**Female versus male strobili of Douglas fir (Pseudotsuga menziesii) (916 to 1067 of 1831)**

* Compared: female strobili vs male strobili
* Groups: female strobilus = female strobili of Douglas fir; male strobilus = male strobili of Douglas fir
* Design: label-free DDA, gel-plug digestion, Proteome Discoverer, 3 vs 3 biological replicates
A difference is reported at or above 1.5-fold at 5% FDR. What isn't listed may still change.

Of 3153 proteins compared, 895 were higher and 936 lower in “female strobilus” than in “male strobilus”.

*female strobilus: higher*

| id | protein | factor | replicates agreeing | q |
| --- | --- | --- | --- | --- |
| PSME_00038261-RA | peroxidase 12 | 3.6-fold | 3/3 | 0.002 |
| PSME_00035325-RA | subtilisin-like protease | 3.6-fold | 3/3 | 8e-05 |
| PSME_00021951-RA | 40S ribosomal protein S13 | 3.6-fold | 3/3 | 9e-05 |
| PSME_00056819-RA | ribosomal L1 domain-containing protein 1 isoform X1 | 3.5-fold | 3/3 | 9e-05 |
| PSME_00013809-RA | 4-coumarate--CoA ligase-like 5 | 3.5-fold | 3/3 | 0.005 |
| PSME_00004714-RA | glutamate decarboxylase 1-like | 3.5-fold | 3/3 | 0.02 |
| PSME_00002437-RA | protein decapping 5 isoform X1 | 3.5-fold | 3/3 | 0.003 |
| PSME_00018509-RA | U3 small nucleolar RNA-associated protein 15 homolog | 3.5-fold | 3/3 | 0.0002 |
| PSME_00034743-RA | AP-4 complex subunit mu, partial | 3.5-fold | 3/3 | 0.03 |
| PSME_00004028-RA | NAD(P)-binding rossmann-fold protein | 3.5-fold | 3/3 | 0.0005 |
| PSME_00002449-RA | 60S ribosomal protein L7-2 | 3.5-fold | 3/3 | 7e-05 |
| PSME_00002662-RA | 60S ribosomal export protein NMD3 | 3.4-fold | 3/3 | 0.004 |
| PSME_00051512-RA | coatomer subunit alpha-1 | 3.4-fold | 3/3 | 0.0002 |
| PSME_00000258-RA | 60S ribosomal protein L14-1 | 3.4-fold | 3/3 | 9e-06 |
| PSME_00052028-RA | phospholipase D alpha 1 | 3.4-fold | 3/3 | 0.002 |
| PSME_00020576-RA | protein ECERIFERUM 26-like | 3.4-fold | 3/3 | 8e-05 |
| PSME_00046623-RA | 12-oxophytodienoate reductase 7 | 3.4-fold | 3/3 | 3e-05 |
| PSME_00036457-RA | diaminopimelate decarboxylase 2, chloroplastic-like | 3.4-fold | 3/3 | 7e-06 |
| K1H5_HUMAN |  | 3.4-fold | 3/3 | 0.02 |
| PSME_00001579-RA |  | 3.4-fold | 3/3 | 0.0001 |
| PSME_00003232-RA | isoflavone reductase-like protein | 3.4-fold | 3/3 | 9e-06 |
| PSME_00042725-RA | 60S ribosomal protein L26-1 | 3.3-fold | 3/3 | 5e-05 |
| PSME_00012089-RA | phospholipase D alpha 1-like | 3.3-fold | 3/3 | 0.001 |
| PSME_00017103-RA |  | 3.3-fold | 3/3 | 0.0001 |
| PSME_00003753-RA | 60S ribosomal protein L37a-like isoform X1 | 3.3-fold | 3/3 | 1e-05 |
| PSME_00010512-RA | vicilin-like antimicrobial peptides 2-2, partial | 3.3-fold | 3/3 | 0.0008 |
| PSME_00008919-RA | uninformative | 3.3-fold | 3/3 | 0.0005 |
| PSME_00039876-RA | early nodulin-like protein 2 | 3.3-fold | 3/3 | 8e-06 |
| PSME_00003703-RA | lipoxygenase | 3.3-fold | 3/3 | 0.0003 |
| PSME_00037903-RA | Carbonic anhydrase 2, CA2 isoform 1 | 3.2-fold | 3/3 | 0.01 |
| PSME_00014088-RA | ATP synthase CF1 alpha subunit (chloroplast) (chloroplast) | 3.2-fold | 3/3 | 0.0001 |
| PSME_00021195-RA | E3 ubiquitin-protein ligase UPL4 | 3.2-fold | 3/3 | 0.03 |
| PSME_00009614-RA | lysosomal beta glucosidase-like | 3.2-fold | 3/3 | 9e-05 |
| PSME_00013463-RA | 28 kDa ribonucleoprotein, chloroplastic-like | 3.2-fold | 3/3 | 3e-05 |
| PSME_00005803-RA | chlorophyll a-b binding protein CP29.1, chloroplastic-like | 3.2-fold | 3/3 | 0.0009 |
| PSME_00001081-RA | porphobilinogen deaminase, chloroplastic-like isoform X3 | 3.2-fold | 3/3 | 3e-05 |
| PSME_00019467-RA | splicing factor U2af large subunit B-like isoform X2 | 3.2-fold | 3/3 | 0.006 |
| PSME_00047810-RA | 40S ribosomal protein S25, putative | 3.2-fold | 3/3 | 0.0002 |
| PSME_00023140-RA | purple acid phosphatase 23 isoform X2 | 3.2-fold | 3/3 | 0.03 |
| PSME_00016421-RA | L-ascorbate oxidase | 3.2-fold | 3/3 | 0.02 |
| PSME_00000168-RA | villin-3 | 3.2-fold | 3/3 | 0.004 |
| PSME_00000400-RA | 60S ribosomal protein L21-1 | 3.2-fold | 3/3 | 0.0001 |
| PSME_00007758-RA | subtilisin-like protease SBT5.3 | 3.2-fold | 3/3 | 0.005 |
| PSME_00031570-RA | MLP-like protein 423 | 3.2-fold | 3/3 | 2e-05 |
| PSME_00045933-RA | urease accessory protein G isoform X1 | 3.2-fold | 3/3 | 3e-05 |
| PSME_00012870-RA | Coatomer subunit beta-1 | 3.2-fold | 3/3 | 0.0001 |
| PSME_00041897-RA | Bifunctional aspartokinase/homoserine dehydrogenase | 3.2-fold | 3/3 | 0.0002 |
| PSME_00040484-RA | nucleolar protein 56-like | 3.2-fold | 3/3 | 0.01 |
| PSME_00011211-RA | eukaryotic translation initiation factor 3 subunit E-like | 3.2-fold | 3/3 | 0.002 |
| PSME_00011759-RA | histone H3.3-like | 3.2-fold | 3/3 | 2e-05 |
| PSME_00030740-RA | D-isomer specific 2-hydroxyacid dehydrogenase family protein isoform 2 | 3.1-fold | 3/3 | 0.0007 |
| PSME_00017170-RA | probable aldo-keto reductase 1-like | 3.1-fold | 3/3 | 0.05 |
| PSME_00005109-RA | probable linoleate 9S-lipoxygenase 5 | 3.1-fold | 3/3 | 0.0003 |
| PSME_00007931-RA | LOW QUALITY PROTEIN: presequence protease 1, chloroplastic/mitochondrial-like, partial | 3.1-fold | 3/3 | 0.0005 |
| PSME_00004229-RA | ferredoxin-dependent glutamate synthase 1, chloroplastic/mitochondrial-like | 3.1-fold | 3/3 | 0.001 |
| PSME_00010293-RA | apolipoprotein D | 3.1-fold | 3/3 | 3e-05 |
| PSME_00002107-RA | DNA replication licensing factor MCM3 | 3.1-fold | 3/3 | 7e-05 |
| PSME_00023244-RA | short-chain dehydrogenase reductase 2a-like | 3.1-fold | 2/2 | 0.007 |
| PSME_00007815-RA | 30S ribosomal protein 2, chloroplastic | 3.1-fold | 3/3 | 2e-05 |
| PSME_00007110-RA | probable LRR receptor-like serine/threonine-protein kinase At1g56140 | 3.1-fold | 3/3 | 9e-05 |
| PSME_00030732-RA | 60S ribosomal protein L5 | 3.1-fold | 3/3 | 2e-05 |
| PSME_00003125-RA | UDP-glucose:glycoprotein glucosyltransferase | 3.1-fold | 3/3 | 0.001 |
| PSME_00055856-RA | thioredoxin reductase 1 | 3.1-fold | 3/3 | 0.0008 |
| PSME_00025838-RA | proliferating cell nuclear antigen | 3.1-fold | 3/3 | 0.0001 |
| PSME_00031210-RA | protein EARLY RESPONSIVE TO DEHYDRATION 15-like | 3.1-fold | 3/3 | 0.001 |
| PSME_00011285-RA | LOW QUALITY PROTEIN: elongation factor Tu GTP-binding domain-containing protein 1 | 3.1-fold | 3/3 | 0.01 |
| PSME_00032339-RA | LOW QUALITY PROTEIN: lysine-specific histone demethylase 1 homolog 3 | 3.1-fold | 3/3 | 0.0005 |
| PSME_00003381-RA | senescence/dehydration-associated protein | 3-fold | 3/3 | 0.02 |
| PSME_00002673-RA | sister chromatid cohesion 1 protein 4 | 3-fold | 3/3 | 0.0007 |
| PSME_00009045-RA | hypersensitive-induced response protein 1 | 3-fold | 3/3 | 2e-05 |
| PSME_00056206-RA | photosystem I reaction center subunit III, chloroplastic | 3-fold | 3/3 | 0.0004 |
| PSME_00004180-RA | probable 26S proteasome non-ATPase regulatory subunit 3 | 3-fold | 3/3 | 0.0004 |
| PSME_00023288-RA | serine carboxypeptidase-like 45 | 3-fold | 3/3 | 3e-05 |
| PSME_00018920-RA | 2-oxoglutarate dehydrogenase, mitochondrial-like | 3-fold | 3/3 | 0.01 |
| PSME_00027809-RA | 3-dehydroquinate synthase, chloroplastic | 3-fold | 3/3 | 3e-05 |
| PSME_00029989-RA | pectinesterase 31 | 3-fold | 3/3 | 0.0003 |

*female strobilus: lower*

| gene or accession | protein | factor | replicates agreeing | q |
| --- | --- | --- | --- | --- |
| PSME_00032181-RA | superoxide dismutase | 3.1-fold | 3/3 | 6e-05 |
| PSME_00044581-RA | grpE protein homolog, mitochondrial-like isoform X2 | 3.1-fold | 3/3 | 6e-05 |
| PSME_00049307-RA | desumoylating isopeptidase 1 | 3.1-fold | 2/2 | 0.03 |
| PSME_00009588-RA | acyl-CoA-binding domain-containing protein 4-like isoform X2 | 3.1-fold | 3/3 | 5e-05 |
| PSME_00041112-RA | Glycerol-3-phosphate acyltransferase 6 | 3.1-fold | 3/3 | 0.0002 |
| PSME_00012649-RA | laccase-13 | 3.1-fold | 3/3 | 6e-05 |
| PSME_00023409-RA | argininosuccinate synthase, chloroplastic-like | 3.1-fold | 3/3 | 0.0001 |
| PSME_00057057-RA | serine carboxypeptidase-like enzyme | 3.1-fold | 3/3 | 0.0005 |
| PSME_00002377-RA |  | 3.1-fold | 3/3 | 0.001 |
| PSME_00005898-RA | probable prolyl 4-hydroxylase 6 | 3.1-fold | 2/2 | 0.001 |
| PSME_00000075-RA | alpha-mannosidase-like | 3.1-fold | 3/3 | 0.003 |
| PSME_00028832-RA | zeaxanthin epoxidase, chloroplastic-like isoform X1 | 3.1-fold | 3/3 | 0.01 |
| PSME_00037123-RA | dihydrolipoyllysine-residue acetyltransferase component 5 of pyruvate dehydrogenase complex, chloroplastic | 3.1-fold | 3/3 | 7e-06 |
| PSME_00008386-RA | beta-galactosidase 8 | 3.1-fold | 3/3 | 1e-05 |
| PSME_00017753-RA | glycerophosphodiester phosphodiesterase GDPDL3 isoform X1 | 3.1-fold | 3/3 | 0.0005 |
| PSME_00006586-RA | expansin A10 | 3-fold | 3/3 | 0.0002 |
| PSME_00030936-RA | Cellulase protein | 3-fold | 3/3 | 4e-05 |
| PSME_00017291-RA | formate dehydrogenase, mitochondrial | 3-fold | 3/3 | 2e-05 |
| PSME_00048212-RA |  | 3-fold | 3/3 | 6e-06 |
| PSME_00020689-RA | lysosomal beta glucosidase | 3-fold | 3/3 | 0.004 |
| PSME_00024393-RA | proline-rich receptor-like protein kinase PERK15 | 3-fold | 2/2 | 0.02 |
| PSME_00031808-RA | Uncharacterized protein isoform 1 | 3-fold | 3/3 | 7e-05 |
| PSME_00013765-RA | aldehyde dehydrogenase family 2 member B4, mitochondrial-like | 3-fold | 3/3 | 4e-05 |
| PSME_00009938-RA | catalase isozyme 1-like | 3-fold | 3/3 | 0.0001 |
| PSME_00005196-RA | catalase isozyme 1-like | 3-fold | 3/3 | 0.0005 |
| PSME_00035616-RA | desumoylating isopeptidase 1-like | 3-fold | 3/3 | 0.0009 |
| PSME_00012000-RA | dihydroflavonol-4-reductase | 3-fold | 3/3 | 3e-05 |
| PSME_00005413-RA | NPL4-like protein 1 | 3-fold | 3/3 | 3e-05 |
| PSME_00050230-RA | Uncharacterized oxidoreductase | 3-fold | 3/3 | 0.0005 |
| PSME_00023262-RA | V-type proton ATPase subunit E | 3-fold | 3/3 | 7e-05 |
| PSME_00017177-RA | dynamin-related protein 3A | 3-fold | 3/3 | 9e-05 |
| PSME_00022125-RA | 12-oxophytodienoate reductase 2-like isoform X1 | 3-fold | 3/3 | 0.0006 |
| PSME_00012043-RA | aldose 1-epimerase family protein | 2.9-fold | 3/3 | 2e-05 |
| PSME_00002903-RA | heparanase, putative | 2.9-fold | 2/2 | 0.006 |
| PSME_00026233-RA | 1,4-dihydroxy-2-naphthoyl-CoA thioesterase 1-like | 2.9-fold | 3/3 | 0.0001 |
| PSME_00026983-RA | vacuolar-sorting receptor 1-like | 2.9-fold | 3/3 | 0.002 |
| PSME_00011878-RA | short-chain dehydrogenase TIC 32, chloroplastic | 2.9-fold | 3/3 | 0.01 |
| PSME_00035795-RA | phosphate metabolism protein 8-like | 2.9-fold | 3/3 | 0.0009 |
| PSME_00000506-RA | elongation factor G-2, mitochondrial | 2.9-fold | 3/3 | 0.005 |
| PSME_00032969-RA | GEM-like 1 | 2.9-fold | 3/3 | 0.0005 |
| PSME_00014878-RA | thioredoxin O1, mitochondrial-like isoform X1 | 2.9-fold | 2/2 | 0.001 |
| PSME_00044178-RA | heterogeneous nuclear ribonucleoprotein 1 | 2.9-fold | 3/3 | 0.003 |
| PSME_00029276-RA | cysteine proteinase RD19a-like | 2.9-fold | 3/3 | 5e-05 |
| PSME_00013967-RA | aspartic proteinase-like protein 2 isoform X1 | 2.8-fold | 3/3 | 0.004 |
| PSME_00049467-RA | non-specific phospholipase C1 | 2.8-fold | 3/3 | 0.0005 |
| PSME_00019500-RA | aspartic proteinase A1-like | 2.8-fold | 3/3 | 0.0002 |
| PSME_00000923-RA | biotin carboxylase 1, chloroplastic | 2.8-fold | 3/3 | 3e-05 |
| PSME_00000001-RA | Superoxide dismutase | 2.8-fold | 3/3 | 0.0004 |
| PSME_00036730-RA | glutamate dehydrogenase 1 | 2.8-fold | 3/3 | 2e-05 |
| PSME_00011738-RA | outer envelope protein 64, mitochondrial | 2.8-fold | 3/3 | 0.01 |
| PSME_00017219-RA | uncharacterized GPI-anchored protein At1g61900-like | 2.8-fold | 3/3 | 0.0005 |
| PSME_00047486-RA | methylcrotonoyl-CoA carboxylase beta chain, mitochondrial | 2.8-fold | 3/3 | 0.004 |
| PSME_00013252-RA | protein STRUBBELIG-RECEPTOR FAMILY 8 | 2.8-fold | 3/3 | 0.009 |
| PSME_00002768-RA | 5-methyltetrahydropteroyltriglutamate--homocysteine methyltransferase 1 | 2.8-fold | 3/3 | 0.0006 |
| PSME_00018406-RA | probable carboxylesterase 15 | 2.8-fold | 3/3 | 0.0002 |
| PSME_00000479-RA | DNA helicase, TBP-interacting protein | 2.8-fold | 3/3 | 0.0003 |
| PSME_00002125-RA | 187-kDa microtubule-associated protein AIR9 isoform X1 | 2.8-fold | 3/3 | 0.01 |
| PSME_00014373-RA | thiol protease aleurain-like | 2.8-fold | 3/3 | 0.008 |
| PSME_00001068-RA | fumarylacetoacetase-like | 2.8-fold | 3/3 | 1e-05 |
| PSME_00015702-RA | probable trans-2-enoyl-CoA reductase, mitochondrial | 2.8-fold | 2/2 | 0.02 |
| PSME_00000148-RA | aldo-keto reductase family 4 member C9 | 2.8-fold | 3/3 | 6e-05 |
| PSME_00005683-RA | calreticulin-like | 2.8-fold | 3/3 | 2e-05 |
| PSME_00014376-RA | UDP-glycosyltransferase 86A2 | 2.8-fold | 2/2 | 0.009 |
| PSME_00056527-RA | enolase | 2.8-fold | 3/3 | 2e-05 |
| PSME_00033902-RA | short-chain dehydrogenase reductase 2a | 2.8-fold | 3/3 | 0.0006 |
| PSME_00041937-RA | UDP-glycosyltransferase 74E1 | 2.8-fold | 3/3 | 0.0006 |
| PSME_00022639-RA | Tubulin beta-1 chain | 2.8-fold | 3/3 | 0.0001 |
| PSME_00015539-RA | probable N-acetyl-gamma-glutamyl-phosphate reductase, chloroplastic | 2.7-fold | 3/3 | 0.02 |
| PSME_00008449-RA | ubiquitin-conjugating enzyme E2 variant 1D-like | 2.7-fold | 3/3 | 3e-05 |
| PSME_00014992-RA | NAD(P)-binding Rossmann-fold superfamily protein isoform 2, partial | 2.7-fold | 3/3 | 4e-05 |
| PSME_00007299-RA | vacuolar protein sorting-associated protein 2 homolog 1 | 2.7-fold | 3/3 | 0.0006 |
| PSME_00005274-RA | polyadenylate-binding protein-interacting protein 12-like | 2.7-fold | 2/2 | 0.0004 |
| PSME_00054019-RA | probable cinnamyl alcohol dehydrogenase 1 | 2.7-fold | 3/3 | 0.003 |
| PSME_00011436-RA | carbamoyl-phosphate synthase small chain, chloroplastic-like | 2.7-fold | 3/3 | 7e-05 |
| PSME_00036653-RA | ureidoglycolate hydrolase | 2.7-fold | 3/3 | 0.0001 |
| PSME_00026698-RA | vicilin-like antimicrobial peptides 2-2 | 2.7-fold | 3/3 | 0.006 |